Title: Macaca mulatta Apolipoprotein E (APOE)

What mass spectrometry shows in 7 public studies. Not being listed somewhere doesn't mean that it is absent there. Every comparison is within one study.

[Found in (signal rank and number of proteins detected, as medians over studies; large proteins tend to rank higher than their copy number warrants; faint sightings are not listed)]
- cerebrospinal fluid	rank 4 of 750 (1 study)
- adrenal gland	rank 230 of 7100 (1 study)
- aqueous humor	rank 42 of 170 (1 study)
- ovary	rank 320 of 4400 (1 study)
- hypothalamus	rank 390 of 6100 (1 study)
- hippocampus	rank 390 of 5800 (1 study)
- seminal plasma	rank 220 of 1600 (1 study)
- frontal pole	rank 440 of 6000 (1 study)
- supramarginal gyrus	rank 460 of 6200 (1 study)
- superior temporal gyrus	rank 500 of 6000 (1 study)
- aortic arch	rank 520 of 4800 (1 study)
- femoral vein	rank 430 of 3300 (1 study)
- facial skin	rank 440 of 3400 (1 study)
- liver	rank 580 of 4900 (1 study)
- uterus	rank 620 of 4800 (1 study)
- thyroid gland	rank 700 of 5000 (1 study)
- thymus	rank 850 of 6800 (1 study)
- skin of back	rank 750 of 5300 (1 study)
- femoral artery	rank 610 of 3500 (1 study)
- carotid artery	rank 740 of 4500 (1 study)
- spleen	rank 950 of 6400 (1 study)
- fallopian tube	rank 950 of 6400 (1 study)
- kidney	rank 970 of 5900 (1 study)
- primary visual cortex	rank 450 of 1200 (1 study)
- entorhinal cortex	rank 480 of 1300 (1 study)
- lung	rank 1100 of 6200 (1 study)
- pituitary gland	rank 1300 of 7200 (1 study)
- dorsolateral prefrontal cortex	rank 520 of 1100 (1 study)
- heart	rank 1200 of 3300 (1 study)
- ileocecum	rank 1600 of 5300 (1 study)
- stomach	rank 1800 of 6600 (1 study)
- cecum	rank 1900 of 6500 (1 study)
- pancreas	rank 2000 of 5300 (1 study)
- duodenum	rank 2700 of 5900 (1 study)

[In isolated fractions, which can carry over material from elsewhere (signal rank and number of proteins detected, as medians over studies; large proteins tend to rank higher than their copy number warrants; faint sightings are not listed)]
- amniotic fluid, depleted of abundant proteins	rank 110 of 1300 (1 study)
- blood plasma, depleted of abundant proteins	rank 78 of 300 (1 study)

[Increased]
- aortic arch of female rhesus macaques | elderly (23-27 years) vs juvenile (3 years) | 22-fold (n=4)
- aortic arch of female rhesus macaques | elderly (23-27 years) vs young adult (7-8 years) | 8.6-fold (n=4)

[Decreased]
- albumin-depleted amniotic fluid from pregnant rhesus macaques | gestation day 110 vs day 85 | 1.5-fold (n=7)
- albumin-depleted amniotic fluid from pregnant rhesus macaques | gestation day 135 vs day 85 | 1.5-fold (n=7)